# PC O-40:1

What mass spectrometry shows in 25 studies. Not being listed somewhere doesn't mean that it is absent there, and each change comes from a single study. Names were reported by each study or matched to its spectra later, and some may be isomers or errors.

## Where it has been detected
- blood serum (Homo sapiens) | 5 studies
- liver (Mus musculus) | 2 studies
- blood plasma (Mus musculus) | 2 studies
- blood serum (Rattus norvegicus) | 2 studies
- blood serum (Bos taurus) | 1 study
- HEK293 cells (Homo sapiens) | 1 study
- melanoma xenograft tumor (Homo sapiens with Mus musculus) | 1 study
- 22Rv1 cells (Homo sapiens) | 1 study
- induced pluripotent stem cells (Homo sapiens) | 1 study
- pluripotent stem cells (Homo sapiens) | 1 study
- definitive endoderm (Homo sapiens) | 1 study
- anterior foregut endoderm (Homo sapiens) | 1 study
- lung progenitor cells (Homo sapiens) | 1 study
- brain organoids (Homo sapiens) | 1 study
- superior frontal grey matter (Homo sapiens) | 1 study
- superior frontal white matter (Homo sapiens) | 1 study
- superior parietal grey matter (Homo sapiens) | 1 study
- superior parietal white matter (Homo sapiens) | 1 study
- A375 cells (Homo sapiens) | 1 study
- blood plasma (Homo sapiens) | 1 study
- MIA PaCa-2 cells (Homo sapiens) | 1 study
- frontal cortex (Homo sapiens) | 1 study
- brain (Mesocricetus auratus) | 1 study
- C2C12 cells (Mus musculus) | 1 study
- ear skin (Mus musculus) | 1 study
- kidney (Mus musculus) | 1 study
- skeletal muscle (Mus musculus) | 1 study
- small intestine (Mus musculus) | 1 study
- blood serum (Mus musculus) | 1 study
- blood plasma (Rattus norvegicus) | 1 study
- liver (Rattus norvegicus) | 1 study

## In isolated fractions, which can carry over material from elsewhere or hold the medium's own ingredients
- endometrial mesenchymal stem cells, culture medium (Homo sapiens) | 1 study
- frontal cortex, extracellular vesicles (Homo sapiens) | 1 study

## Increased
- plasma of mice bearing A375 human melanoma xenografts; long-chain triglyceride ketogenic diet vs control diet: 1.5x (n=11)
- plasma of mice bearing WM3311 human melanoma xenografts; long-chain triglyceride ketogenic diet vs control diet: 1.9x (n=10)
- plasma of mice bearing WM3311 human melanoma xenografts; LCT-MCT ketogenic diet vs control diet: 1.8x (n=10)
- plasma of mice bearing WM47 human melanoma xenografts; long-chain triglyceride ketogenic diet vs control diet: 1.5x (n=7)

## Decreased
- postmortem superior frontal white matter of human brain; FTD with GRN mutation vs controls: 2x (n=6)